## Drosophila melanogaster feo – Fascetto

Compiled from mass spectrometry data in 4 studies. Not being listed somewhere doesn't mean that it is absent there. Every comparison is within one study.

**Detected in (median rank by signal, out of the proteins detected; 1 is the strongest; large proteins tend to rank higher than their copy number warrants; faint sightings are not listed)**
S2R+ cells; no. 3000 of 4300 (1 study)

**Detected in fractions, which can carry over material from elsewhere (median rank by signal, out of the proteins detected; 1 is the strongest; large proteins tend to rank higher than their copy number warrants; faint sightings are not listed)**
embryo, nucleus; no. 330 of 3600 (1 study)

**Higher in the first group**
Drosophila S2R+ cells | Virilizer knockdown vs lacZ control knockdown | 1.7x (n=4)
wing imaginal discs of third-instar larvae of Drosophila melanogaster | RpS3 heterozygous mutant vs wild type | 1.7x (n=3)

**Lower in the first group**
wing imaginal discs of third-instar larvae of Drosophila melanogaster | additional heterozygous Xrp1 M2-73 mutation vs RpS3 heterozygous mutant alone | 1.6x (n=3)

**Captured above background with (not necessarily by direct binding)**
anti-GFP pull-downs from ovaries of transgenic Drosophila melanogaster flies | Vasa-GFP pull-down vs GFP alone | quantified only in Vasa (n=3)